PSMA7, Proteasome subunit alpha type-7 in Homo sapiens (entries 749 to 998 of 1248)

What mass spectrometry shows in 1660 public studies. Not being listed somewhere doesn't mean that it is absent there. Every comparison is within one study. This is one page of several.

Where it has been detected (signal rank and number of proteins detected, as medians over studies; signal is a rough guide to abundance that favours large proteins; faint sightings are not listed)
- BJ fibroblasts [no. 620 of 2500 (1 study)]
- appendix [no. 560 of 2000 (1 study)]
- H292 cells [no. 510 of 1700 (1 study)]
- menstrual blood-derived mesenchymal stem cells [no. 450 of 1300 (1 study)]
- kidney tubulointerstitium [no. 1000 of 6800 (1 study)]
- mammary xenograft tumor (Homo sapiens with Mus musculus) [no. 1100 of 8100 (1 study)]
- diffuse intrinsic pontine glioma cells [no. 640 of 2600 (1 study)]
- T-ALL cells [no. 880 of 4800 (2 studies, 610 to 1100)]
- THP-1 macrophages (Homo sapiens with Vaccinia virus) [no. 1100 of 7200 (1 study)]
- oocytes [no. 560 of 1900 (1 study)]
- thyroid [no. 560 of 1900 (3 studies, 260 to 620)]
- placental villi [no. 730 of 3200 (1 study)]
- differentiated neural progenitor cells [no. 990 of 5900 (1 study)]
- pancreatic islets [no. 880 of 4700 (3 studies, 610 to 980)]
- high-grade glioma [no. 760 of 3500 (2 studies, 700 to 830)]
- cartilage [no. 320 of 620 (1 study)]
- medulla-derived Silk-Ovarioids [no. 320 of 580 (1 study)]
- SK-BR-3 cells [no. 980 of 5600 (3 studies, 470 to 1100)]
- cerebellum [no. 800 of 3700 (5 studies, 580 to 1300)]
- surgical drain fluid [no. 540 of 1700 (1 study)]
- urinary bladder [no. 730 of 3100 (2 studies, 520 to 950)]
- meninges [no. 700 of 2800 (2 studies, 630 to 770)]
- PEO1 cells [no. 1100 of 6300 (1 study)]
- follicular fluid [no. 420 of 980 (1 study)]
- right atrial appendage [no. 840 of 3900 (1 study)]
- renal proximal tubular epithelial cells (Homo sapiens with BK polyomavirus) [no. 1200 of 7500 (1 study)]
- renal proximal tubular epithelial cells [no. 1200 of 7500 (1 study)]
- muscle-tendon tissue [no. 740 of 3000 (1 study)]
- iPSC-derived cardioids [no. 920 of 4600 (1 study)]
- cerebral cortex [no. 1000 of 5500 (4 studies, 650 to 1300)]
- kidney tubules [no. 970 of 5000 (1 study)]
- RH36 cells [no. 900 of 4300 (1 study)]
- MEL202 R625G-DEG cells [no. 1200 of 7900 (1 study)]
- CA1 region of hippocampus [no. 1000 of 5300 (1 study)]
- iPSC-derived skeletal muscle cells [no. 480 of 1200 (1 study)]
- seminal vesicle [no. 610 of 1800 (1 study)]
- urothelial cells [no. 1200 of 7500 (1 study)]
- OSU-CLL cells [no. 410 of 840 (1 study)]
- bile duct [no. 750 of 2800 (2 studies, 580 to 930)]
- myocardium [no. 770 of 2800 (1 study)]
- cortex-derived Silk-Ovarioids [no. 350 of 580 (1 study)]
- placental villi (Homo sapiens with Zika virus) [no. 820 of 3200 (1 study)]
- Burkitt lymphoma tumor [no. 1000 of 4900 (1 study)]
- cerebellar cortex [no. 560 of 1500 (1 study)]
- lung microvascular endothelial cells [no. 990 of 4600 (1 study)]
- nasal mucosa [no. 730 of 2400 (2 studies, 540 to 910)]
- lens [no. 460 of 980 (1 study)]
- sputum [no. 510 of 1200 (2 studies, 170 to 850)]
- vertebra bone marrow [no. 1100 of 5400 (1 study)]
- testis [no. 930 of 3900 (2 studies, 910 to 950)]
- urothelial cells (Homo sapiens with BK polyomavirus) [no. 1300 of 7500 (1 study)]
- monocytes (Homo sapiens with Zika virus) [no. 800 of 2800 (1 study)]
- skin dermal-epidermal junction [no. 460 of 920 (1 study)]
- amygdala [no. 630 of 1700 (1 study)]
- coronary artery [no. 450 of 880 (1 study)]
- 1411H cells [no. 700 of 2100 (1 study)]
- bronchoalveolar lavage fluid (Homo sapiens with Severe acute respiratory syndrome coronavirus 2) [no. 410 of 720 (1 study)]
- spleen [no. 880 of 3200 (1 study)]
- B-ALL cells [no. 660 of 1800 (1 study)]
- gastric tumor tissue immune cells [no. 630 of 1600 (1 study)]
- SGBS preadipocytes [no. 800 of 2600 (1 study)]
- sural nerve [no. 480 of 920 (1 study)]
- gastric tumor tissue [no. 610 of 1500 (1 study)]
- temporal cortex [no. 1100 of 4800 (2 studies, 780 to 1400)]
- embryoid bodies [no. 1300 of 7200 (1 study)]
- tumor [no. 1300 of 6200 (1 study)]
- decidua [no. 690 of 1900 (1 study)]
- gastric tumor stroma [no. 630 of 1500 (1 study)]
- occipital cortex [no. 990 of 3800 (1 study)]
- HEK293T cells (Homo sapiens with Human immunodeficiency virus 2) [no. 460 of 810 (1 study)]
- saliva [no. 450 of 780 (4 studies, 230 to 780)]
- Purkinje cells [no. 940 of 3400 (1 study)]
- skull bone marrow [no. 1100 of 4300 (1 study)]
- HEK293T cells (Homo sapiens with Human immunodeficiency virus 1) [no. 480 of 890 (1 study)]
- NP/inner annulus fibrosus [no. 520 of 990 (1 study)]
- middle temporal gyrus [no. 930 of 3200 (1 study)]
- medulla oblongata [no. 890 of 2900 (1 study)]
- proximal tubular epithelial cells [no. 1300 of 6400 (1 study)]
- OCI-AML2 cells [no. 1200 of 5200 (2 studies, 450 to 2000)]
- frontal cortex [no. 1000 of 3700 (5 studies, 450 to 1300)]
- ReN-derived astrocytes [no. 820 of 2300 (1 study)]
- hippocampus [no. 1100 of 4200 (3 studies, 650 to 1300)]
- naive pluripotent stem cells [no. 1100 of 4300 (1 study)]
- RT-112 cells [no. 870 of 2600 (2 studies, 410 to 1300)]
- OCI-Ly1 cells [no. 1600 of 7900 (1 study)]
- sensorimotor cortex [no. 1000 of 3200 (1 study)]
- pelvis bone marrow [no. 1300 of 5500 (1 study)]
- intestine [no. 850 of 2200 (1 study)]
- low-grade serous ovarian cancer cells [no. 1100 of 3400 (1 study)]
- chorionic villi [no. 640 of 1100 (2 studies, 410 to 870)]
- white matter [no. 1100 of 3600 (3 studies, 700 to 1300)]
- blood plasma [no. 580 of 880 (2 studies, 550 to 600)]
- epithelial cells [no. 1100 of 2900 (1 study)]
- aqueous humor [no. 800 of 1500 (2 studies, 710 to 890)]
- outer annulus fibrosus [no. 810 of 1500 (1 study)]
- temporal lobe [no. 1300 of 3800 (1 study)]
- prefrontal cortex [no. 860 of 1600 (3 studies, 290 to 1300)]
- meibomian gland carcinoma cells [no. 1300 of 3800 (1 study)]
- inner annulus fibrosus [no. 670 of 970 (1 study)]
- trigeminal ganglion [no. 1000 of 2300 (1 study)]
- JJN-3 cells [no. 2200 of 8400 (1 study)]
- neuroblastoma cells [no. 940 of 1600 (3 studies, 210 to 1100)]
- carotid artery [no. 1100 of 2200 (1 study)]
- intracellular in epithelial cells (Pseudomonas aeruginosa with Homo sapiens) [no. 1600 of 4200 (1 study)]
- amniotic fluid [no. 1000 of 1800 (1 study)]
- motor cortex [no. 1400 of 3000 (1 study)]
- parietal cortex [no. 1600 of 3700 (1 study)]
- NCI-H929 cells [no. 2500 of 8500 (1 study)]
- urine [no. 1300 of 2300 (4 studies, 790 to 1600)]
- dental plaque (microbial community with Homo sapiens) [no. 1400 of 2500 (1 study)]
- CHP-212 cells [no. 1200 of 1900 (1 study)]
- oral squamous cell carcinoma tissue [no. 1200 of 1700 (1 study)]
- LM2 cells [no. 2500 of 7400 (1 study)]
- HFF cells infected with parasites (Toxoplasma gondii with Homo sapiens) [no. 2000 of 4000 (1 study)]
- prostate tumor orthograft (Homo sapiens with Mus musculus) [no. 2000 of 3000 (1 study)]
- SW480 and SW620 cells [no. 2300 of 3700 (1 study)]
- D283 Med cells [no. 3900 of 9600 (1 study)]
- Flp-In T-REx 293 cells [no. 4900 of 8300 (1 study)]

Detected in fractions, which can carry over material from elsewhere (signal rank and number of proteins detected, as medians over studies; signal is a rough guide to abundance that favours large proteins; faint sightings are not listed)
- LNCaP cells, extracellular vesicles [no. 16 of 3800 (1 study)]
- cingulate gyrus, sarkosyl-insoluble fraction [no. 19 of 1100 (1 study)]
- SW480 cells, culture medium [no. 68 of 5100 (1 study)]
- LS1034 cells, culture medium [no. 80 of 5700 (1 study)]
- IMR-90 cells, soluble fraction [no. 100 of 7100 (1 study)]
- blood, depleted of abundant proteins [no. 46 of 1100 (1 study)]
- mesenchymal stromal cells, extracellular vesicles [no. 67 of 2200 (1 study)]
- THP-1 cells, culture medium [no. 68 of 2000 (1 study)]
- PC-3 cells, extracellular vesicles [no. 100 of 3600 (1 study)]
- Brodmann area 39 cortex, sarkosyl-insoluble fraction [no. 62 of 1200 (1 study)]
- pancreatic ductal adenocarcinoma cells, secretome [no. 100 of 3100 (1 study)]
- red blood cells, membranes [no. 50 of 770 (2 studies, 48 to 53)]
- DiFi cells, extracellular nanoparticles [no. 69 of 1300 (1 study)]
- breast fibroblasts, extracellular vesicles [no. 65 of 1100 (1 study)]
- AC16 cells, extracellular vesicles [no. 87 of 2000 (1 study)]
- spinal microtissues, culture medium [no. 59 of 830 (1 study)]
- ASC52telo cells, extracellular vesicles [no. 130 of 3700 (1 study)]
- MCF-7 cells, culture medium [no. 50 of 580 (1 study)]
- C-33 A cells, cytoplasm [no. 100 of 2300 (1 study)]
- MHCC97L cells, culture medium [no. 75 of 1100 (1 study)]
- HEK293F cells, cytosol [no. 130 of 2900 (1 study)]
- RKO cells, culture medium [no. 110 of 2200 (1 study)]
- red blood cells, membrane vesicles [no. 49 of 410 (1 study)]
- HEK293T cells, gel filtration complex fractions [no. 96 of 1500 (1 study)]
- MT-2 cells, culture medium (Homo sapiens with human T-lymphotropic virus 1) [no. 72 of 830 (1 study)]
- HEK293F cells, cytoplasm [no. 190 of 5700 (1 study)]
- SiHa cells, cytoplasm [no. 120 of 2200 (1 study)]
- HCT116 cells, culture medium [no. 130 of 2500 (1 study)]
- MDA-MB-231 cells, cytosol [no. 180 of 4200 (1 study)]
- BEAS-2B cells, cytoplasm [no. 170 of 3800 (1 study)]
- 16HBE14o- cells, extracellular vesicles [no. 84 of 830 (1 study)]
- colorectal cancer cell lines, culture medium [no. 190 of 4100 (1 study)]
- BLaER1 cells, chromatin [no. 220 of 4800 (1 study)]
- iPSC-derived cardiomyocytes, culture medium [no. 130 of 1500 (1 study)]
- lung cancer cell lines, culture medium [no. 210 of 4100 (1 study)]
- OMM2.5 cells, extracellular vesicles [no. 130 of 1600 (1 study)]
- RL95-2 cells, extracellular vesicles [no. 130 of 1400 (1 study)]
- 3D bone model, culture medium [no. 170 of 2300 (1 study)]
- glioblastoma cells, culture medium [no. 170 of 2300 (2 studies, 120 to 220)]
- HEK293 cells, cytosol [no. 210 of 3500 (1 study)]
- frontal cortex, sarkosyl-insoluble fraction [no. 140 of 1400 (2 studies, 110 to 160)]
- neuroblastoma tumoroids, culture medium [no. 130 of 1200 (1 study)]
- HEK293T cells, microsomes [no. 290 of 6400 (1 study)]
- induced pluripotent stem cells, culture medium [no. 150 of 1600 (1 study)]
- HEK293 cells, culture medium [no. 190 of 2500 (1 study)]
- HUVEC, culture medium [no. 210 of 3100 (1 study)]
- fetal cortex cerebroids, cellular CHAPS-soluble fraction [no. 200 of 2700 (1 study)]
- AGS cells, extracellular vesicles [no. 150 of 1400 (1 study)]
- U2OS cells, mitochondria-enriched membranes [no. 250 of 3900 (1 study)]
- PLB-985 cells, extracellular vesicles [no. 160 of 1500 (1 study)]
- AGS cells, extracellular vesicles (Homo sapiens with Helicobacter pylori) [no. 160 of 1600 (1 study)]
- Caco-2 cells, culture medium [no. 180 of 2000 (1 study)]
- brain microvascular endothelial cells, extracellular vesicles (Homo sapiens with Escherichia coli) [no. 140 of 1200 (1 study)]
- H2228 cells, culture medium [no. 150 of 1300 (1 study)]
- PLB-985 cells, extracellular vesicles (Homo sapiens with Aspergillus fumigatus) [no. 160 of 1500 (1 study)]
- A431 cells, culture medium [no. 140 of 1100 (1 study)]
- K562 cells, NP-40-soluble fraction [no. 310 of 5400 (1 study)]
- KG-1a cells, SMA-resistant membranes [no. 220 of 2700 (1 study)]
- CD8+ T cells, extracellular vesicles [no. 110 of 580 (1 study)]
- MDA-MB-231 cells, culture medium [no. 220 of 2500 (2 studies, 130 to 320)]
- HEK293 cells, soluble fraction [no. 300 of 4300 (1 study)]
- foreskin fibroblasts, cytoplasm [no. 350 of 5900 (1 study)]
- N/TERT keratinocytes, culture medium [no. 120 of 740 (1 study)]
- hippocampus, lysis buffer extract [no. 300 of 4300 (1 study)]
- JEG-3 cells, extracellular vesicles (Homo sapiens with Zika virus) [no. 190 of 1600 (1 study)]
- liver, microsomes [no. 290 of 3800 (1 study)]
- HaCaT cells, culture medium [no. 160 of 1100 (3 studies, 97 to 190)]
- foreskin fibroblasts, nucleus [no. 320 of 4500 (1 study)]
- MIA PaCa-2 cells, culture medium [no. 240 of 2600 (2 studies, 170 to 320)]
- pancreatic cancer cell lines, culture medium [no. 310 of 4100 (1 study)]
- U937 cells, culture medium [no. 220 of 2100 (1 study)]
- HIPEC cells, extracellular vesicles (Homo sapiens with Human betaherpesvirus 5) [no. 230 of 2300 (1 study)]
- NALM-6 cells, SMA-resistant membranes [no. 120 of 580 (1 study)]
- H1650 cells, culture medium [no. 130 of 730 (1 study)]
- NGP cells, plasma membrane [no. 360 of 5500 (1 study)]
- activated naive B cells, cytoplasm [no. 110 of 560 (1 study)]
- SW1573 cells, culture medium [no. 150 of 970 (1 study)]
- HEK293T cells, REEP5-positive ER membrane vesicles [no. 290 of 3700 (1 study)]
- engineered vascular tissue, soluble extract [no. 440 of 8100 (1 study)]
- brain microvascular endothelial cells, culture medium [no. 200 of 1700 (1 study)]
- amniotic epithelial cells, culture medium [no. 150 of 890 (1 study)]
- H1299 cells, nuclear inclusions [no. 280 of 3300 (1 study)]
- HCC4018 cells, culture medium [no. 190 of 1500 (1 study)]
- NCI-H2081 cells, culture medium [no. 190 of 1400 (1 study)]
- THP-1 macrophages, culture medium [no. 170 of 1100 (2 studies, 140 to 200)]
- pancreatic cancer cells, culture medium [no. 190 of 1300 (1 study)]
- vascular smooth muscle cells, extracellular vesicles [no. 250 of 2300 (2 studies, 160 to 340)]
- A549 cells, culture medium [no. 280 of 2900 (2 studies, 170 to 400)]
- breast cancer cell lines, culture medium [no. 200 of 1500 (1 study)]
- retina, lysis buffer extract [no. 350 of 4400 (1 study)]
- iPSC-derived astrocytes, extracellular vesicles [no. 320 of 3600 (1 study)]
- pancreatic stellate cells, culture medium [no. 240 of 2100 (1 study)]
- apoptotic bodies, extracellular vesicles [no. 250 of 2200 (1 study)]
- neuroblastoma xenograft, plasma membrane [no. 350 of 4300 (1 study)]
- HEK293 cells, extracellular vesicles [no. 150 of 770 (1 study)]
- Jurkat cells, extracellular vesicles [no. 300 of 3100 (2 studies, 210 to 390)]
- endometrial tumor, extracellular vesicles [no. 160 of 900 (1 study)]
- umbilical vein endothelial cells, mitochondria [no. 300 of 2900 (1 study)]
- HepG2 cells, culture medium [no. 180 of 1100 (1 study)]
- neutrophils, cytosol [no. 220 of 1500 (1 study)]
- HPDE H6c7 cells, culture medium [no. 120 of 510 (1 study)]
- pancreatic cancer stem cells, culture medium [no. 210 of 1400 (1 study)]
- kidney organoids, cellular fraction [no. 360 of 4100 (1 study)]
- HL-60 cells, SMA-resistant membranes [no. 210 of 1400 (1 study)]
- fibroblasts, cytosol [no. 440 of 6100 (1 study)]
- fibroblasts, cytosol (Homo sapiens with Murine respirovirus) [no. 440 of 5900 (1 study)]
- lung, soluble fraction [no. 280 of 2300 (1 study)]
- iPSC-derived astrocytes, extracellular vesicles (Homo sapiens with JC polyomavirus) [no. 350 of 3600 (1 study)]
- U2OS cells, nucleus [no. 320 of 3100 (1 study)]
- HBEC34-KT cells, culture medium [no. 220 of 1400 (1 study)]
- HCT116 cells, cytoplasm [no. 320 of 3000 (2 studies, 270 to 380)]
- colorectal cancer organoids, culture medium [no. 360 of 3700 (1 study)]
- melanoma cells, 40S ribosomal subunits [no. 130 of 460 (1 study)]
- adipocytes, culture medium [no. 240 of 1600 (1 study)]
- MIA PaCa-2 cells, membranes [no. 290 of 2300 (1 study)]
- A549 cells, late endosomes (Homo sapiens with Influenza A virus) [no. 520 of 7200 (1 study)]
- placenta, culture medium [no. 140 of 490 (1 study)]
- adipose-derived mesenchymal stromal cells, culture medium [no. 370 of 3700 (2 studies, 260 to 490)]
- MDA-MB-231 cells, extracellular vesicles [no. 260 of 1800 (5 studies, 190 to 400)]
- blood serum, depleted of abundant proteins [no. 220 of 1200 (1 study)]
- amniotic mesenchymal stem cells, culture medium [no. 200 of 970 (1 study)]
- H522 cells, culture medium [no. 220 of 1300 (1 study)]
- BxPC-3 cells, culture medium [no. 320 of 2600 (1 study)]
- cancer-associated fibroblasts, culture medium [no. 410 of 4100 (1 study)]
- HEK293T cells, extracellular vesicles [no. 310 of 2300 (4 studies, 86 to 860)]
- seminal plasma, extracellular vesicles [no. 300 of 2200 (1 study)]
- Huh7 cells, cytoplasm [no. 480 of 5700 (1 study)]
- tumoroids, culture medium [no. 180 of 760 (1 study)]
- fibroblasts, culture medium [no. 270 of 1700 (1 study)]
- Huh7 cells, culture medium [no. 240 of 1400 (1 study)]
- PANC-1 cells, culture medium [no. 350 of 2800 (1 study)]
- MEG-01 cells, secretome [no. 320 of 2300 (1 study)]